3-phosphoshikimate 1-carboxyvinyltransferase (aroA), Zymomonas mobilis

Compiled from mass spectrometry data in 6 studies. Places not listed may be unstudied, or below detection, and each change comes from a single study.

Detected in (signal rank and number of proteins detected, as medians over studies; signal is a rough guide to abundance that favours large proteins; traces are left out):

* cultured cells [no. 270 of 1500 (6 studies, 200 to 420)]

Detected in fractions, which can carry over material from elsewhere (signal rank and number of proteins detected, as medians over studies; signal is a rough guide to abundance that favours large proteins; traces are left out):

* cultured cells, culture medium [no. 360 of 1200 (1 study)]

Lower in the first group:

* cellobiose-adapted growth vs glucose growth [extracellular fraction (culture supernatant) of Zymomonas mobilis ZM4 expressing Caulobacter crescentus glycosyl hydrolase GH3]: 1.8-fold (n=3)